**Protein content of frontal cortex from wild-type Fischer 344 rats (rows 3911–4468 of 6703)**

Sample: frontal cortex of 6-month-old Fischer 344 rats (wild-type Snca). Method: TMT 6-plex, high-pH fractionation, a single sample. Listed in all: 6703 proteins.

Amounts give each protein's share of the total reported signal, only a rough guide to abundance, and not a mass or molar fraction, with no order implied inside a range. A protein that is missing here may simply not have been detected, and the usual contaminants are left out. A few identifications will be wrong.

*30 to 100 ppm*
gene	description
A0A0G2K3P9	
Aagab	Alpha- and gamma-adaptin-binding protein p34
Aar2	
Aatk	non-specific serine/threonine protein kinase
Abcb9	ABC-type oligopeptide transporter ABCB9
Abcg2	Broad substrate specificity ATP-binding cassette transporter ABCG2
Abhd1	Protein ABHD1
Abhd4	(Lyso)-N-acylphosphatidylethanolamine lipase
Ablim3	Actin binding LIM protein family, member 3
Ache	Acetylcholinesterase
Adcy1	Adenylate cyclase type 1
Adcy6	Adenylate cyclase type 6
Adrm1	Proteasomal ubiquitin receptor ADRM1
Afg3l1	AFG3 (ATPase family gene 3)-like 1
Aga	N(4)-(Beta-N-acetylglucosaminyl)-L-asparaginase
Agfg2	ArfGAP with FG repeats 2
Akap1	A-kinase anchor protein 1, mitochondrial
Aldh1a1	Aldehyde dehydrogenase 1A1
Alpl	Alkaline phosphatase, tissue-nonspecific isozyme
Alyref	Aly/REF export factor
Amigo1	Amphoterin-induced protein 1
Anapc2	Anaphase-promoting complex subunit 2
Anapc7	Anaphase promoting complex subunit 7
Ankrd34b	Ankyrin repeat domain 34B
Ano10	Anoctamin
Ano3	Anoctamin
Ap4b1	AP complex subunit beta
Apip	Methylthioribulose-1-phosphate dehydratase
Apoa4	Apolipoprotein A-IV
Arap1	Arf-GAP with Rho-GAP domain, ANK repeat and PH domain-containing protein 1
Arfip1	Arfaptin-1
Armc6	Armadillo repeat containing 6
Armh3	Armadillo-like helical domain containing 3
Arpp19	cAMP-regulated phosphoprotein 19
Arsa	Arylsulfatase A
As3mt	Arsenite methyltransferase
Asb13	Ankyrin repeat and SOCS box-containing 13
Ascc3	Activating signal cointegrator 1 complex subunit 3
Ash2l	ASH2 like histone lysine methyltransferase complex subunit
Asmtl	Acetylserotonin O-methyltransferase-like
Ate1	Arginyl-tRNA--protein transferase 1
Atg4b	Cysteine protease ATG4B
Atp11c	Phospholipid-transporting ATPase
Atp6v1f	V-type proton ATPase subunit F
B2m	Beta-2-microglobulin
Bbs4	Bardet-Biedl syndrome 4
Bcam	Basal cell adhesion molecule
Bcas2	Pre-mRNA-splicing factor SPF27
Bclaf1	BCL2-associated transcription factor 1, isoform CRA_a
Bloc1s1	Biogenesis of lysosome-related organelles complex 1 subunit 1
Borcs5	BLOC-1-related complex subunit 5
Bpnt2	Golgi-resident adenosine 3',5'-bisphosphate 3'-phosphatase
C10h17orf75	Similar to human chromosome 17 open reading frame 75
C5h8orf34	Similar to human chromosome 8 open reading frame 34
Cacng2	Voltage-dependent calcium channel gamma-2 subunit
Cactin	Splicing factor Cactin
Camkmt	Calmodulin-lysine N-methyltransferase
Cast	Calpastatin
Cbr4	3-oxoacyl-[acyl-carrier-protein] reductase
Ccdc186	Coiled-coil domain containing 186
Ccdc51	Mitochondrial potassium channel
Ccdc91	Coiled-coil domain-containing protein 91
Ccm2	CCM2 scaffold protein
Cd151	CD151 antigen
Cd36	Platelet glycoprotein 4
Cd99l2	CD99 antigen-like protein 2
Cdc42ep2	Cdc42 effector protein 2
Cdc73	Parafibromin
Cdh11	Cadherin 11
Cdh18	Cadherin 18
Cdh7	Cadherin-7
Cdh8	Cadherin-8
Cdh9	Cadherin 9
Cdk12	Cyclin-dependent kinase 12
Cdk5r2	Cyclin-dependent kinase 5 regulatory subunit 2
Cdkn1b	Cyclin-dependent kinase inhibitor 1B
Cep104	Centrosomal protein of 104 kDa
Cep135	Centrosomal protein 135
Cep250	Centrosomal protein 250
Cers6	Ceramide synthase 6
Chac2	Putative glutathione-specific gamma-glutamylcyclotransferase 2
Chga	Chromogranin-A
Chmp4b	Charged multivesicular body protein 4B
Chn2	Beta-chimaerin
Chrm1	Muscarinic acetylcholine receptor M1
Chrm3	Muscarinic acetylcholine receptor M3
Cirbp	Cold-inducible RNA-binding protein
Cldnd1	Claudin domain-containing protein 1
Clic4	Chloride intracellular channel protein 4
Cnnm3	Metal transporter
Cnot4	CCR4-NOT transcription complex subunit 4
Cnst	Consortin, connexin sorting protein
Cntfr	Ciliary neurotrophic factor receptor subunit alpha
Cntn3	Contactin-3
Cog3	Conserved oligomeric Golgi complex subunit 3
Cog4	Conserved oligomeric Golgi complex subunit 4
Coq3	Ubiquinone biosynthesis O-methyltransferase, mitochondrial
Coq5	2-methoxy-6-polyprenyl-1,4-benzoquinol methylase, mitochondrial
Coro6	Coronin-6
Cplx1	Complexin-1
Cpsf1	Cleavage and polyadenylation specificity factor subunit 1
Cpsf7	Cleavage and polyadenylation specificity factor subunit 7
Cracd	Capping protein inhibiting regulator of actin dynamics
Crlf3	Cytokine receptor-like factor 3
Crocc	Ciliary rootlet coiled-coil, rootletin
Crtc1	CREB-regulated transcription coactivator 1
Cstf1	Cleavage stimulation factor subunit 1
Ctbs	Di-N-acetylchitobiase
Ctif	Cap binding complex dependent translation initiation factor
Cxcl14	C-X-C motif chemokine 14
Cyth3	Cytohesin-3
Dapk1	Death-associated protein kinase 1
Dbr1	
Dctn6	
Dcxr	L-xylulose reductase
Ddx23	RNA helicase
Ddx28	RNA helicase
Derl1	Derlin
Dhrs7b	Dehydrogenase/reductase SDR family member 7B
Diaph2	Diaphanous-related formin 2
Dis3l	DIS3-like exonuclease 1
Dnajc18	DnaJ (Hsp40) homolog, subfamily C, member 18
Dstyk	Dual serine/threonine and tyrosine protein kinase
Dtd1	D-tyrosyl-tRNA(Tyr) deacylase
Dtnb	Dystrobrevin beta
Dtx3	
Dvl1	Segment polarity protein dishevelled homolog DVL-1
Dym	Dymeclin
Dynlrb1	Dynein light chain roadblock-type 1
Dzip3	RING-type E3 ubiquitin transferase
Ecsit	Evolutionarily conserved signaling intermediate in Toll pathway, mitochondrial
Edc3	Enhancer of mRNA-decapping protein 3
Ei24	Etoposide-induced protein 2.4 homolog
Eif1b	Eukaryotic translation initiation factor 1B
Eif3k	Eukaryotic translation initiation factor 3 subunit K
Elapor1	Endosome-lysosome associated apoptosis and autophagy regulator 1
Elmod1	ELMO domain containing 1
Eloc	Elongin-C
Elp4	
Emc10	ER membrane protein complex subunit 10
Emc4	ER membrane protein complex subunit 4
Epb41l4b	Erythrocyte membrane protein band 4.1 like 4B
Ephb2	Receptor protein-tyrosine kinase
Ephb6	Ephrin type-B receptor 6
Erbb4	Receptor tyrosine-protein kinase erbB-4
Ermn	Ermin
Etnk1	ethanolamine kinase
Exosc10	Exosome complex component 10
F8a1	40-kDa huntingtin-associated protein
Fabp7	Fatty acid-binding protein, brain
Fads2	Acyl-CoA 6-desaturase
Fam114a2	Family with sequence similarity 114, member A2
Fam136a	Protein FAM136A
Fam185a	Family with sequence similarity 185, member A
Fars2	Phenylalanine--tRNA ligase, mitochondrial
Fat1	Protocadherin
Fbxl20	F-box/LRR-repeat protein 20
Fbxo10	F-box only protein 10
Fbxo7	F-box only protein 7
Fbxw11	F-box and WD repeat domain containing 11
Fcsk	Fucose kinase
Fdft1	Squalene synthase
Fer	Non-specific protein-tyrosine kinase
Fermt3	FERM domain containing kindlin 3
Fgd6	FYVE, RhoGEF and PH domain containing 6
Fhit	Bis(5'-adenosyl)-triphosphatase
Flnc	Filamin-C
Fndc3a	Fibronectin type III domain containing 3a
Fntb	Protein farnesyltransferase subunit beta
Frmd8	FERM domain-containing protein 8
Fut9	4-galactosyl-N-acetylglucosaminide 3-alpha-L-fucosyltransferase 9
G4	Uncharacterized protein C6orf47 homolog
Gabarapl1	Gamma-aminobutyric acid receptor-associated protein-like 1
Gale	UDP-glucose 4-epimerase
Galnt16	Polypeptide N-acetylgalactosaminyltransferase
Gca	Grancalcin
Gcsh	Glycine cleavage system H protein, mitochondrial
Get4	Sad1 and UNC84 domain containing 1
Glrx	Glutaredoxin-1
Glyctk	Glycerate kinase
Gnai3	Guanine nucleotide-binding protein G(i) subunit alpha-3
Gng3	Guanine nucleotide-binding protein subunit gamma
Gnptg	N-acetylglucosamine-1-phosphotransferase subunit gamma
Golga2	Golgin subfamily A member 2
Golga4	Golgin subfamily A member 4
Gopc	Golgi-associated PDZ and coiled-coil motif-containing protein
Gpr89b	G protein-coupled receptor 89B
Gprc5b	G protein-coupled receptor, class C, group 5, member B
Grm4	Metabotropic glutamate receptor 4
Gstm6	
Gtf2e1	General transcription factor IIE subunit 1
H3-3b	Histone H3.3
H4f3	H1.3 linker histone, cluster member
Hccs	Holocytochrome c-type synthase
Hdac3	Histone deacetylase 3
Hddc2	5'-deoxynucleotidase HDDC2
Hivep2	Human immunodeficiency virus type I enhancer-binding protein 2 homolog
Hm13	MCTS family member 2
Hnrnph2	Heterogeneous nuclear ribonucleoprotein H2
Homer2	Homer protein homolog 2
Hs2st1	Heparan sulfate 2-O-sulfotransferase 1
Hsd11b1	11-beta-hydroxysteroid dehydrogenase 1
Hspb1	Heat shock protein beta-1
Ift172	Intraflagellar transport protein 172 homolog
Ift22	Intraflagellar transport protein 22 homolog
Ift74	Intraflagellar transport 74
Igdcc4	Immunoglobulin superfamily DCC subclass member 4
Iglon5	IgLON family member 5
Il1rapl1	Interleukin-1 receptor accessory protein-like 1
Impdh1	Inosine-5'-monophosphate dehydrogenase 1
Inhca	Inhibitor of carbonic anhydrase
Irak1	Interleukin-1 receptor-associated kinase 1
Jakmip1	Janus kinase and microtubule-interacting protein 1
Jakmip2	Janus kinase and microtubule interacting protein 2
Jcad	Junctional cadherin 5 associated
Jmy	Junction mediating and regulatory protein, p53 cofactor
Jph4	Junctophilin-4
Jpt1	Jupiter microtubule associated homolog 1
Kazn	Kazrin
Kcnab1	Voltage-gated potassium channel subunit beta-1
Kcnh3	Voltage-gated inwardly rectifying potassium channel KCNH3
Kcnj4	Inward rectifier potassium channel 4
Kcnt1	Potassium channel subfamily T member 1
Kdsr	3-ketodihydrosphingosine reductase
Keap1	Kelch-like ECH-associated protein 1
Klhdc4	Kelch domain containing 4
Klhl5	Kelch-like family member 5
Krit1	Krev interaction trapped protein 1
Ksr2	Kinase suppressor of ras 2
L3hypdh	
Lama5	Laminin subunit alpha-5
Lancl3	LanC-like protein 3
Lemd2	LEM domain containing 2
Leo1	RNA polymerase-associated protein LEO1
Lias	Lipoyl synthase, mitochondrial
Lima1	LIM domain and actin-binding protein 1
Limd2	LIM domain-containing protein 2
Limk1	LIM domain kinase 1
Lims1	LIM and senescent cell antigen-like-containing domain protein
Lin7c	Protein lin-7 homolog C
Lman1	Protein ERGIC-53
Lman2l	Lectin, mannose-binding 2-like
LOC361985	Protein C1orf43 homolog
LOC690871	
Lpcat1	Lysophosphatidylcholine acyltransferase 1
Lrch1	Lrch1 protein
Lrfn5	Leucine-rich repeat and fibronectin type-III domain-containing protein 5
Lrp4	Low-density lipoprotein receptor-related protein 4
Lrrc24	Leucine-rich repeat-containing protein 24
Lrrc4c	Leucine rich repeat containing 4C
Lrrc73	Leucine-rich repeat-containing protein 73
Lrrc8c	Volume-regulated anion channel subunit LRRC8C
Lsm2	LSM2 homolog, U6 small nuclear RNA and mRNA degradation associated
Lyz1/Lyz2	Lysozyme C-1
Maea	E3 ubiquitin-protein transferase MAEA
Man1a2	alpha-1,2-Mannosidase
Man1b1	Endoplasmic reticulum mannosyl-oligosaccharide 1,2-alpha-mannosidase
Man2a2	Alpha-mannosidase
Map2k3	mitogen-activated protein kinase kinase
Map3k20	Mitogen-activated protein kinase kinase kinase 20
Map3k4	Mitogen-activated protein kinase kinase kinase 4
Map9	Microtubule-associated protein 9
Mapkapk2	non-specific serine/threonine protein kinase
Mars2	Methionine--tRNA ligase, mitochondrial
Mcrip1	Mapk-regulated corepressor-interacting protein 1
Mdp1	Magnesium-dependent phosphatase 1
Mertk	Tyrosine-protein kinase Mer
Mesd	LRP chaperone MESD
Mfsd4a	Major facilitator superfamily domain-containing protein 4A
Mia2	MIA SH3 domain ER export factor 2
Mib1	E3 ubiquitin-protein ligase MIB1
Micos10	MICOS complex subunit Mic10
Micu1	Calcium uptake protein 1, mitochondrial
Micu2	Calcium uptake protein 2, mitochondrial
Mief1	Mitochondrial dynamics protein MID51
Mindy1	Ubiquitin carboxyl-terminal hydrolase MINDY-1
Minpp1	Multiple inositol polyphosphate phosphatase 1
Mios	Meiosis regulator for oocyte development
Mon1a	Vacuolar fusion protein MON1 homolog
Mpp7	MAGUK p55 subfamily member 7
Mroh1	Maestro heat-like repeat family member 1
Mrpl19	Large ribosomal subunit protein bL19m
Mrpl21	Large ribosomal subunit protein bL21m
Mrpl39	Large ribosomal subunit protein mL39
Mrpl4	Large ribosomal subunit protein uL4m
Mrpl41	Large ribosomal subunit protein mL41
Mrps36	
Msmo1	Methylsterol monooxygenase 1
Msto1	Protein misato homolog 1
Mt-nd1	NADH-ubiquinone oxidoreductase chain 1
Mtcl1	Microtubule crosslinking factor 1
Mtfmt	Methionyl-tRNA formyltransferase, mitochondrial
Mthfs	5-formyltetrahydrofolate cyclo-ligase
Mtif2	Translation initiation factor IF-2, mitochondrial
Mtrr	Methionine synthase reductase
Mvd	Diphosphomevalonate decarboxylase
Myo9b	Unconventional myosin-IXb
Nap1l5	Nucleosome assembly protein 1-like 5
Nasp	Nuclear autoantigenic sperm protein
Nat8l	N-acetylaspartate synthetase
Ncbp1	Nuclear cap-binding protein subunit 1
Ndufb8	NADH dehydrogenase [ubiquinone] 1 beta subcomplex subunit 8, mitochondrial
Nek7	Serine/threonine-protein kinase Nek7
Neto2	Neuropilin and tolloid-like protein 2
Nfu1	NFU1 iron-sulfur cluster scaffold homolog, mitochondrial
Nherf2	Na(+)/H(+) exchange regulatory cofactor NHE-RF2
Nlgn1	Neuroligin-1
Noct	Nocturnin
Npc1	NPC intracellular cholesterol transporter 1
Npc2	NPC intracellular cholesterol transporter 2
Nprl3	GATOR complex protein NPRL3
Nras	GTPase NRas
Nrip2	
Nrp1	Neuropilin-1
Nrp2	Neuropilin-2
Nsun4	5-cytosine rRNA methyltransferase NSUN4
Nub1	Negative regulator of ubiquitin-like proteins 1
Nucb2	Nucleobindin-2
Nucks1	Nuclear ubiquitous casein and cyclin-dependent kinase substrate 1
Numa1	Nuclear mitotic apparatus protein 1
Numb	Protein numb homolog
Nup107	Nuclear pore complex protein Nup107
Nup50	Nuclear pore complex protein Nup50
Nup85	Nuclear pore complex protein Nup85
Nxph1	Neurexophilin-1
Odr4	Protein odr-4 homolog
Otub2	ubiquitinyl hydrolase 1
Otud7b	
P0CI71	Dyslexia-associated protein KIAA0319 homolog
P4ha1	Prolyl 4-hydroxylase subunit alpha-1
Paf1	RNA polymerase II-associated factor 1 homolog
Palmd	Palmdelphin
Pank2	Pantothenate kinase 2
Paqr4	Progestin and adipoQ receptor family member 4
Pcmtd1	Protein-L-isoaspartate O-methyltransferase domain-containing protein 1
Pcnp	PEST proteolytic signal-containing nuclear protein
Pcp4l1	Pcp4l1 protein
Pcsk2	Neuroendocrine convertase 2
Pcyt1b	Choline-phosphate cytidylyltransferase B
Pde4b	3',5'-cyclic-AMP phosphodiesterase 4B
Pde4dip	Myomegalin
Pde6d	Retinal rod rhodopsin-sensitive cGMP 3',5'-cyclic phosphodiesterase subunit delta
Pdzd2	PDZ domain-containing protein 2
Pelo	Protein pelota homolog
Pex14	Peroxisomal membrane protein PEX14
Pex16	Peroxisomal membrane protein PEX16
Pgm2	Phosphoglucomutase 2
Phyh	Phytanoyl-CoA dioxygenase, peroxisomal
Pik3r2	Phosphatidylinositol 3-kinase regulatory subunit beta
Pip4p2	Type 2 phosphatidylinositol 4,5-bisphosphate 4-phosphatase
Plcd3	Phosphoinositide phospholipase C
Pld1	Phospholipase D1
Plekhg5	Pleckstrin homology domain-containing family G member 5
Plekhh1	Pleckstrin homology, MyTH4 and FERM domain containing H1
Plscr3	Phospholipid scramblase 3
Pnpla6	Patatin-like phospholipase domain containing 6
Poglut1	Protein O-glucosyltransferase 1
Polr2g	DNA-directed RNA polymerase II subunit RPB7
Polr2l	DNA-directed RNA polymerases I, II, and III subunit RPABC5
Pom121	Nuclear envelope pore membrane protein POM 121
Porcn	Protein-serine O-palmitoleoyltransferase porcupine
Ppcdc	Phosphopantothenoylcysteine decarboxylase
Ppox	Amine oxidase
Ppp1r16b	Protein phosphatase 1 regulatory inhibitor subunit 16B
Ppp1r3g	
Ppp2r2c	Serine/threonine-protein phosphatase 2A 55 kDa regulatory subunit B gamma isoform
Ppp2r2d	Serine/threonine-protein phosphatase 2A 55 kDa regulatory subunit B delta isoform
Ppp4r2	Protein phosphatase 4, regulatory subunit 2
Prag1	Inactive tyrosine-protein kinase PRAG1
Prelid1	PRELI domain containing 1
Prp4k	Serine/threonine-protein kinase PRP4 homolog
Prr7	Proline-rich protein 7
Prtfdc1	
Prxl2b	Prostamide/prostaglandin F synthase
Psmb6	Proteasome subunit beta type-6
Ptdss1	Phosphatidylserine synthase 1
Ptk7	
Ptrh2	
Qrich1	Glutamine-rich 1
Qrsl1	Glutamyl-tRNA(Gln) amidotransferase subunit A, mitochondrial
Rab9a	Ras-related protein Rab-9A
Rabl2	RAB, member of RAS oncogene family-like 2B
Ramac	RNA guanine-7 methyltransferase activating subunit
Rap2c	Ras-related protein Rap-2
Rassf5	Ras association domain-containing protein 5
Rbck1	RanBP-type and C3HC4-type zinc finger-containing protein 1
Rbks	Ribokinase
Rbm15	RNA-binding protein 15
Rbm22	Pre-mRNA-splicing factor RBM22
Rbm42	RNA-binding protein 42
Rbm8a	RNA-binding protein 8A
Rcc1	Regulator of chromosome condensation 1
Reep6	Receptor expression-enhancing protein 6
Renbp	N-acylglucosamine 2-epimerase
Retreg2	Reticulophagy regulator 2
Ric8a	Chaperone Ric-8A
Rims4	Regulating synaptic membrane exocytosis protein 4
Rit2	GTP-binding protein Rit2
Rnf181	E3 ubiquitin-protein ligase RNF181
Robo1	Roundabout homolog 1
Rpf2	Ribosome production factor 2 homolog
Rpl22	Large ribosomal subunit protein eL22
Rpl36	Large ribosomal subunit protein eL36
Rprd1a	Regulation of nuclear pre-mRNA domain-containing protein 1A
Rps26	Small ribosomal subunit protein eS26
Rsu1	Ras suppressor protein 1
Rtca	RNA 3'-terminal phosphate cyclase
Rufy1	RUN and FYVE domain-containing protein 1
Samd4b	Sterile alpha motif domain containing 4B
Samd8	Sphingomyelin synthase-related protein 1
Samd9l	Sterile alpha motif domain containing 9 like
Samhd1	Deoxynucleoside triphosphate triphosphohydrolase SAMHD1
Sar1b	Small COPII coat GTPase SAR1B
Sash1	SAM and SH3 domain containing 1
Satb1	DNA-binding protein SATB
Sbno1	Protein strawberry notch homolog 1
Scaf1	Splicing factor, arginine/serine-rich 19
Scin	Scinderin
Scn8a	Sodium channel protein type 8 subunit alpha
Sdf2l1	Stromal cell-derived factor 2-like 1
Sdhc	Succinate dehydrogenase cytochrome b560 subunit, mitochondrial
Sec13	Protein SEC13 homolog
Sec24a	SEC24 homolog A, COPII coat complex component
Sec62	Translocation protein SEC62
Selenoi	Selenoprotein I
Selenoo	Selenoprotein O
Serinc1	Serine incorporator 1
Sez6	Seizure related 6 homolog
Sf1	Splicing factor 1
Sgsm3	Small G protein signaling modulator 3
Sh2d5	
Sh3rf3	RING-type E3 ubiquitin transferase
Shc2	SHC-transforming protein 2
Shisa7	Shisa family member 7
Slc14a1	Urea transporter 1
Slc17a5	Sialin
Slc20a1	Sodium-dependent phosphate transporter 1
Slc22a6	Solute carrier family 22 member 6
Slc25a15	Mitochondrial ornithine transporter 1
Slc25a32	Solute carrier family 25 member 32
Slc25a40	Mitochondrial glutathione transporter SLC25A40
Slc25a44	Solute carrier family 25, member 44
Slc33a1	Acetyl-coenzyme A transporter 1
Slc43a2	Large neutral amino acids transporter small subunit 4
Slc4a3	Anion exchange protein 3
Slc4a7	Sodium bicarbonate cotransporter 3
Slc6a9	Sodium- and chloride-dependent glycine transporter 1
Slit3	Slit homolog 3 protein
Slitrk1	SLIT and NTRK-like family, member 1
Slitrk3	SLIT and NTRK-like family, member 3
Smarca4	SWI/SNF-related matrix-associated actin-dependent regulator of chromatin subfamily A member 4
Smc3	Structural maintenance of chromosomes protein 3
Smg5	Nonsense-mediated mRNA decay factor
Smpd4	Sphingomyelin phosphodiesterase 4
Snapin	SNARE-associated protein Snapin
Snta1	Alpha-1-syntrophin
Snx17	Sorting nexin-17
Snx19	Sorting nexin 19
Snx32	Sorting nexin
Snx7	RCG28719
Snx9	Sorting nexin
Spata5	Katanin p60 ATPase-containing subunit A-like 2
Spg21	Maspardin
Sppl2b	Signal peptide peptidase-like 2B
Spred1	
Sqstm1	Sequestosome-1
Srd5a3	Polyprenal reductase
Srpk1	SRSF protein kinase 1
Srsf10	Serine/arginine-rich splicing factor 10
Ssh3	Protein phosphatase Slingshot homolog 3
Stat2	Signal transducer and activator of transcription
Stau1	Double-stranded RNA-binding protein Staufen homolog 1
Stk38l	non-specific serine/threonine protein kinase
Suox	Sulfite oxidase, mitochondrial
Supt6h	Transcription elongation factor SPT6
Svip	Small VCP/p97-interacting protein
Syk	Tyrosine-protein kinase SYK
Syndig1	Synapse differentiation-inducing gene protein 1
Synj2bp	Synaptojanin-2-binding protein
Sytl2	Synaptotagmin-like protein 2
Tap1	Antigen peptide transporter 1
Tbc1d15	TBC1 domain family, member 15
Tbc1d22b	TBC1 domain family, member 22B
Tbcc	Tubulin folding cofactor C
Terf2	Telomeric repeat binding factor 2 isoform
Tfcp2	Transcription factor CP2
Thrap3	Thyroid hormone receptor-associated protein 3
Timm21	Mitochondrial import inner membrane translocase subunit Tim21
Timm22	Mitochondrial import inner membrane translocase subunit Tim22
Timm8a	Mitochondrial import inner membrane translocase subunit Tim8 A
Tk2	Thymidine kinase 2, mitochondrial
Tmcc1	Transmembrane and coiled-coil domain family 1
Tmco1	Calcium load-activated calcium channel
Tmeff2	Transmembrane protein with EGF-like and two follistatin-like domains 2
Tmem11	Transmembrane protein 11, mitochondrial
Tmem132e	Transmembrane protein 132E
Tmem163	Transmembrane protein 163
Tmem240	Transmembrane protein 240
Tom1	Target of myb1 homolog (Chicken)
Tomm20	Mitochondrial import receptor subunit TOM20 homolog
Top3b	DNA topoisomerase
Tp53i11	Tumor protein p53-inducible protein 11
Tpbg	Trophoblast glycoprotein
Tpgs1	Tubulin polyglutamylase complex subunit 1
Tprkb	EKC/KEOPS complex subunit Tprkb
Trappc14	Trafficking protein particle complex subunit 14
Trim33	E3 ubiquitin-protein ligase TRIM33
Trim36	Tripartite motif-containing 36
Trmt1	tRNA (guanine(26)-N(2))-dimethyltransferase
Tsc1	Hamartin
Tspan8	Tetraspanin
Ttbk1	non-specific serine/threonine protein kinase
Ttc33	
Ttr	Transthyretin
Ttyh3	Protein tweety homolog
Tubg1	Tubulin gamma-1 chain
Tubgcp4	Gamma-tubulin complex component
Txnl4a	Thioredoxin-like protein
Txnl4b	Thioredoxin-like protein
U2surp	U2 snRNP-associated SURP domain containing
Ubfd1	Ubiquitin domain-containing protein UBFD1
Ubl3	Ubiquitin-like protein 3
Ubtd1	Ubiquitin domain-containing protein 1
Ugcg	Ceramide glucosyltransferase
Unc5b	Netrin receptor UNC5B
Unc5d	Netrin receptor UNC5D
Unc80	Unc-80 homolog, NALCN channel complex subunit
Uqcc1	Ubiquinol-cytochrome c reductase complex assembly factor 1
Uqcrh	Cytochrome b-c1 complex subunit 6, mitochondrial
Usp30	Ubiquitin carboxyl-terminal hydrolase 30
Usp34	ubiquitinyl hydrolase 1
Usp54	Ubiquitin carboxyl-terminal hydrolase 54
Vezt	Vezatin
Vgf	Neurosecretory protein VGF
Vps4b	vesicle-fusing ATPase
Vrk1	Serine/threonine-protein kinase VRK1
Wars2	tryptophan--tRNA ligase
Wdr18	WD repeat-containing protein 18
Wdr20	WD repeat-containing protein 20
Wdr35	WD repeat-containing protein 35
Wdr77	Methylosome protein WDR77
Wrnip1	ATPase WRNIP1
Wsb2	WD repeat and SOCS box-containing protein 2
Wwc1	WW and C2 domain containing 1
Wwc2	WW and C2 domain containing 2
Wwp1	E3 ubiquitin-protein ligase
Xkr4	XK-related protein 4
Xpo4	Exportin-4
Xrcc5	X-ray repair cross-complementing protein 5
Xrcc6	X-ray repair cross-complementing protein 6
Yjefn3	YjeF N-terminal domain containing 3
Zbtb7a	Zinc finger and BTB domain-containing protein 7A
Zdhhc17	Palmitoyltransferase ZDHHC17
Zeb2	Zinc finger E-box-binding homeobox 2
Zfand1	AN1-type zinc finger protein 1
Zfp598	RING-type E3 ubiquitin transferase
Zmynd8	Spikar
Znf143	Zinc finger protein 143